Mus musculus Snx25, Sorting nexin-25

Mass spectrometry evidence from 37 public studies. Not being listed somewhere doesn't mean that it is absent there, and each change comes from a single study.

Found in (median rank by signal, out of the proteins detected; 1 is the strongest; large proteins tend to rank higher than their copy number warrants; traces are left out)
MIN6 cells — rank 660 of 8300 (1 study)
retina — rank 2900 of 7300 (3 studies, 2500 to 3000)
thalamus — rank 3400 of 8800 (1 study)
striatum — rank 3400 of 7800 (3 studies, 2600 to 4500)
primary neurons — rank 3800 of 9200 (1 study)
thoracic aorta — rank 3900 of 7900 (1 study)
cerebral cortex — rank 3800 of 7600 (2 studies, 3400 to 4300)
round spermatids — rank 3700 of 7000 (1 study)
B16-F10 cells — rank 3800 of 7400 (1 study)
brain — rank 3900 of 6100 (7 studies, 1700 to 5100)
hippocampus — rank 4400 of 7100 (6 studies, 3900 to 5300)
cortex — rank 4300 of 6700 (1 study)
colon epithelium (Mus musculus with Citrobacter rodentium) — rank 4200 of 6300 (1 study)
cytotoxic T cells — rank 4200 of 6000 (1 study)
hippocampal neurons — rank 4800 of 8000 (1 study)
splenic red pulp macrophages — rank 4300 of 6400 (1 study)
neural retina — rank 4300 of 6200 (2 studies, 3700 to 4900)
Th2 cells — rank 4800 of 7200 (1 study)
lung — rank 5500 of 9100 (3 studies, 3300 to 6400)
kidney — rank 6100 of 11000 (1 study)

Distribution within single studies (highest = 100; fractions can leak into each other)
brain 100, liver 55, kidney 51

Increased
early diplotene vs late pachytene spermatocytes, in sorted male germ cells from mouse testis: 1.9× (n=3)

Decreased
LPS and IL-4 (24 h) vs naive, in CD19+ B cells sorted from lymph nodes of adult C57BL/6 mice: 2.4× (n=3)

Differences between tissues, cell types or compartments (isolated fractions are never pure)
kidney vs brain, in Mus musculus: 2× lower (n=2)
liver vs brain, in Mus musculus: 1.8× lower (n=2)